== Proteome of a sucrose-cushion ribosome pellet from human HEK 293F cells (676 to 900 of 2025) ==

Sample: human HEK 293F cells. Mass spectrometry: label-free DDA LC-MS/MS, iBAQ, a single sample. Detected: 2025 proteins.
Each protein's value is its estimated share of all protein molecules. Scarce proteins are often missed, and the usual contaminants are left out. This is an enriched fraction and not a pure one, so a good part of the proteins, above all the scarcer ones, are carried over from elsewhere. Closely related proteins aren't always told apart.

AGO1  46 ppm, usual location: cytoplasm and p-body
EDRF1  46 ppm, usual location: nucleus
KRAS  45 ppm, usual location: cell membrane and endomembrane system
RNASEH2A  45 ppm, usual location: nucleus
SPATS2  45 ppm, usual location: cytoplasm
SMARCE1  45 ppm, usual location: nucleus
ERH  45 ppm, usual location: nucleus
AKR1B1  45 ppm, usual location: cytoplasm
LUC7L3  44 ppm, usual location: nucleus
GLUD1/GLUD2  44 ppm, usual location: mitochondrion and endoplasmic reticulum
RAD21  44 ppm, usual location: nucleus and chromosome
NUDT21  44 ppm, usual location: nucleus and cytoplasm
SURF2  44 ppm
EXOSC9  44 ppm, usual location: cytoplasm and nucleus
RBM12  43 ppm, usual location: nucleus
FERMT2  43 ppm, usual location: cytoplasm and cell cortex
MYDGF  43 ppm, usual location: secreted and endoplasmic reticulum
EIF2B1  43 ppm, usual location: cytoplasm and cytosol
MAP4K4  43 ppm, usual location: cytoplasm
CHTOP  43 ppm, usual location: nucleus and nucleolus
CSNK2B  43 ppm, usual location: nucleus
DDX47  43 ppm, usual location: nucleus and nucleolus
ANP32E  42 ppm, usual location: cytoplasm and nucleus
PHF6  42 ppm, usual location: nucleus and nucleolus
RBMS2  42 ppm, usual location: nucleus
HNRNPUL1  42 ppm, usual location: nucleus
TUBGCP3  42 ppm, usual location: cytoplasm and cytoskeleton
FRYL  42 ppm
PSMB3  42 ppm, usual location: cytoplasm and nucleus
FKBP10  42 ppm, usual location: endoplasmic reticulum
PAIP1  42 ppm, usual location: cytoplasm
ELOC  42 ppm, usual location: nucleus
BRAF  42 ppm, usual location: nucleus and cytoplasm
POLR2E  42 ppm, usual location: nucleus and nucleolus
HMGN1  42 ppm, usual location: nucleus and cytoplasm
SRM  42 ppm
BZW1  41 ppm
MAPRE1  41 ppm, usual location: cytoplasm and cytoskeleton
RRBP1  41 ppm, usual location: endoplasmic reticulum
PPA1  41 ppm, usual location: cytoplasm
GABARAPL2  41 ppm, usual location: cytoplasmic vesicle and autophagosome
TXNDC17  41 ppm, usual location: cytoplasm
PRMT1  41 ppm, usual location: nucleus and nucleoplasm
EXOC3  40 ppm, usual location: cytoplasm and perinuclear region
SSU72  40 ppm, usual location: nucleus and cytoplasm
HYOU1  40 ppm, usual location: endoplasmic reticulum
CUL3  40 ppm, usual location: nucleus and Golgi
RCC1  40 ppm, usual location: nucleus and chromosome
SRSF11  40 ppm, usual location: nucleus
TARS1  40 ppm, usual location: cytoplasm
BUD31  40 ppm, usual location: nucleus
HINT1  40 ppm, usual location: cytoplasm and nucleus
PRPF4  40 ppm, usual location: nucleus
ALDH3A2  40 ppm, usual location: microsome membrane and endoplasmic reticulum
ZC3H7A  40 ppm, usual location: nucleus
KIF2C  39 ppm, usual location: cytoplasm and cytoskeleton
ARHGAP1  39 ppm, usual location: cytoplasm
GEMIN8  39 ppm, usual location: nucleus and gem
RFC5  39 ppm, usual location: nucleus
CNOT11  39 ppm, usual location: cytoplasm and nucleus
GRWD1  39 ppm, usual location: nucleus and nucleolus
SLC4A1AP  39 ppm, usual location: nucleus and cytoplasm
SKIC2  39 ppm, usual location: nucleus and cytoplasm
FKBP2  39 ppm, usual location: endoplasmic reticulum
GSTK1  39 ppm, usual location: peroxisome
TSFM  39 ppm, usual location: mitochondrion
ZFR  39 ppm, usual location: nucleus and cytoplasm
CSTF3  38 ppm, usual location: nucleus
DSTN  38 ppm
PAK2  38 ppm, usual location: cytoplasm and nucleus
CNPY2  38 ppm, usual location: endoplasmic reticulum
EXOSC8  38 ppm, usual location: cytoplasm and nucleus
ECH1  38 ppm, usual location: mitochondrion and peroxisome
ALG8  38 ppm, usual location: endoplasmic reticulum
DIS3  38 ppm, usual location: cytoplasm and nucleus
EXOSC4  38 ppm, usual location: cytoplasm and nucleus
QKI  37 ppm, usual location: nucleus and cytoplasm
HM13  37 ppm, usual location: endoplasmic reticulum and membrane
RBM28  37 ppm, usual location: nucleus and nucleolus
RFC1  37 ppm, usual location: nucleus
TLE4/TLE1/TLE2  37 ppm, usual location: nucleus
SUPV3L1  37 ppm, usual location: nucleus and mitochondrion
SMNDC1  37 ppm, usual location: nucleus and cajal body
MTPN  37 ppm, usual location: cytoplasm and nucleus
PSMA3  37 ppm, usual location: cytoplasm and nucleus
CNOT6L  37 ppm, usual location: cytoplasm and nucleus
GSTO1  37 ppm, usual location: cytoplasm and cytosol
SMG8  37 ppm
TUBB2B  37 ppm, usual location: cytoplasm and cytoskeleton
ARHGEF2  36 ppm, usual location: cytoplasm and cytoskeleton
CDC123  36 ppm, usual location: cytoplasm
EXOSC10  36 ppm, usual location: cytoplasm and nucleus
CCNK  36 ppm, usual location: nucleus
PSMC2  36 ppm, usual location: cytoplasm
PFN2  36 ppm, usual location: cytoplasm and cytoskeleton
DNM2  36 ppm, usual location: cytoplasm and cytoskeleton
SCAPER  35 ppm, usual location: endoplasmic reticulum and nucleus
UFM1  35 ppm, usual location: nucleus and cytoplasm
TTLL12  35 ppm, usual location: cytoplasm and midbody
ZMPSTE24  35 ppm, usual location: endoplasmic reticulum and nucleus
IMPDH1  35 ppm, usual location: cytoplasm and nucleus
DDX24  35 ppm, usual location: cytoplasm and nucleus
DYNC1H1  35 ppm, usual location: cytoplasm and cytoskeleton
SF3B3  35 ppm, usual location: nucleus
UBXN1  35 ppm, usual location: cytoplasm
CPSF7  35 ppm, usual location: nucleus and cytoplasm
TRABD  34 ppm
PPIL1  34 ppm, usual location: nucleus
ACAA1  34 ppm, usual location: peroxisome
DNAJB11  34 ppm, usual location: endoplasmic reticulum
FASN  34 ppm, usual location: cytoplasm and melanosome
TRMT10C  34 ppm, usual location: mitochondrion
TMEM97  33 ppm, usual location: rough endoplasmic reticulum membrane and nucleus
PEX14  33 ppm, usual location: peroxisome
YWHAG  33 ppm, usual location: cytoplasm and cytosol
TMED2  33 ppm, usual location: cytoplasmic vesicle membrane and cytoplasmic vesicle
KCTD12  33 ppm, usual location: presynaptic cell membrane and postsynaptic cell membrane
RFC3  33 ppm, usual location: nucleus
LMNB1  33 ppm, usual location: nucleus
CWF19L1  33 ppm
NARS1  33 ppm, usual location: cytoplasm
PSMA2  33 ppm, usual location: cytoplasm and nucleus
M6PR  32 ppm, usual location: lysosome
SSR1  32 ppm, usual location: endoplasmic reticulum
GTF2H2C/GTF2H2  32 ppm, usual location: nucleus
ATP6V0C  32 ppm, usual location: cytoplasmic vesicle and clathrin-coated vesicle membrane
SF3A3  31 ppm, usual location: nucleus
PPP2R1A  31 ppm, usual location: cytoplasm and nucleus
IRS4  31 ppm, usual location: cell membrane
CYFIP2  31 ppm, usual location: cytoplasm and nucleus
TMED9  31 ppm, usual location: endoplasmic reticulum and Golgi
RNF40  31 ppm, usual location: nucleus
SARS1  31 ppm, usual location: cytoplasm and nucleus
CUL5  31 ppm, usual location: nucleus
TMEM164  31 ppm, usual location: membrane
FSD1  31 ppm, usual location: cytoplasm and cytoskeleton
MRPL40  31 ppm, usual location: mitochondrion
FSCN1  31 ppm, usual location: cytoplasm and cytosol
FANCI  31 ppm, usual location: nucleus and cytoplasm
SEC13  30 ppm, usual location: cytoplasmic vesicle and copii-coated vesicle membrane
PUF60  30 ppm, usual location: nucleus
MTFP1  30 ppm, usual location: mitochondrion
SFI1  30 ppm, usual location: cytoplasm and cytoskeleton
MFGE8  30 ppm, usual location: membrane and secreted
EXOSC3  30 ppm, usual location: cytoplasm and nucleus
TRMU  30 ppm, usual location: mitochondrion
PPP1CB  30 ppm, usual location: cytoplasm and nucleus
PGRMC1  30 ppm, usual location: microsome membrane and smooth endoplasmic reticulum membrane
CNN3  30 ppm
KNTC1  30 ppm, usual location: cytoplasm and nucleus
SEC61G  30 ppm, usual location: endoplasmic reticulum
LAMTOR1  30 ppm, usual location: lysosome and late endosome membrane
ELAVL2/ELAVL4  30 ppm
TAF15  29 ppm, usual location: nucleus and cytoplasm
NAA15  29 ppm, usual location: cytoplasm and nucleus
SF3A1  29 ppm, usual location: nucleus
UBE2S  29 ppm
ERLIN2  29 ppm, usual location: endoplasmic reticulum
CARHSP1  29 ppm, usual location: cytoplasm and p-body
SAE1  29 ppm, usual location: nucleus
CCDC25  29 ppm, usual location: cell membrane and endomembrane system
THAP11  29 ppm, usual location: nucleus and cytoplasm
PSMB1  29 ppm, usual location: cytoplasm and nucleus
TPP2  29 ppm, usual location: cytoplasm and nucleus
CKMT1A  29 ppm, usual location: mitochondrion
CNOT9  29 ppm, usual location: nucleus and cytoplasm
WDR77  29 ppm, usual location: nucleus and cytoplasm
STT3A  29 ppm, usual location: endoplasmic reticulum
OSBPL2  29 ppm, usual location: cytoplasm and cytosol
POP4  29 ppm, usual location: nucleus and nucleolus
PSMA6  29 ppm, usual location: cytoplasm and nucleus
UBA2  29 ppm, usual location: cytoplasm and nucleus
ALDOC  29 ppm
SSR4  28 ppm, usual location: endoplasmic reticulum
RMND1  28 ppm, usual location: mitochondrion
EZR  28 ppm, usual location: apical cell membrane and cell projection
SCD  28 ppm, usual location: endoplasmic reticulum
HDGF  28 ppm, usual location: nucleus and cytoplasm
HNRNPLL  28 ppm
RIOX2  28 ppm, usual location: nucleus and nucleolus
CSTF2  28 ppm, usual location: nucleus
DNAJB12  28 ppm, usual location: endoplasmic reticulum and nucleus
CDC42  28 ppm, usual location: cell membrane and cytoplasm
RMDN3  28 ppm, usual location: mitochondrion and cytoplasm
SACS  28 ppm, usual location: cytoplasm
ARPC3  28 ppm, usual location: cytoplasm and cytoskeleton
GEMIN7  28 ppm, usual location: nucleus and nucleoplasm
PAWR  27 ppm, usual location: cytoplasm and nucleus
UBE2I  27 ppm, usual location: nucleus and cytoplasm
GTPBP1  27 ppm, usual location: cytoplasm
WBP2  27 ppm, usual location: cytoplasm and nucleus
GAR1  27 ppm, usual location: nucleus and nucleolus
MTERF3  27 ppm, usual location: mitochondrion
SNX2  27 ppm, usual location: early endosome membrane and cell projection
UBE2M  27 ppm
AASS  27 ppm, usual location: mitochondrion
KIFC1  27 ppm, usual location: nucleus and cytoplasm
PDCD4  27 ppm, usual location: nucleus and cytoplasm
THOC3  27 ppm, usual location: nucleus
RADX  27 ppm, usual location: chromosome
PSMB2  27 ppm, usual location: cytoplasm and nucleus
RAD23B  27 ppm, usual location: nucleus and cytoplasm
STAG2  27 ppm, usual location: nucleus and chromosome
ZNF277  27 ppm, usual location: nucleus
RHEB  27 ppm, usual location: endomembrane system and lysosome
HNRNPH2  27 ppm, usual location: nucleus and nucleoplasm
KTN1  27 ppm, usual location: endoplasmic reticulum
RANGAP1  27 ppm, usual location: cytoplasm and nucleus
TBC1D9B  27 ppm, usual location: membrane
RAC1/RAC3/RAC2  27 ppm, usual location: cell membrane and melanosome
AGO2  27 ppm, usual location: cytoplasm and p-body
ACOT8  26 ppm, usual location: peroxisome
EDC3  26 ppm, usual location: cytoplasm and p-body
BRI3BP  26 ppm, usual location: mitochondrion
ETNK1  26 ppm, usual location: cytoplasm
CSK  26 ppm, usual location: cytoplasm and cell membrane
ARPC5  26 ppm, usual location: cytoplasm and cytoskeleton
PSME1  26 ppm
POLR2H  26 ppm, usual location: nucleus and nucleolus
SUMO1/SUMO1P1  26 ppm, usual location: nucleus and cytoplasm
NDUFS3  26 ppm, usual location: mitochondrion
MRRF  26 ppm, usual location: mitochondrion
PCSK6  26 ppm, usual location: secreted and endoplasmic reticulum
LANCL1  26 ppm, usual location: cytoplasm and cell membrane
PQBP1  26 ppm, usual location: nucleus and cytoplasmic granule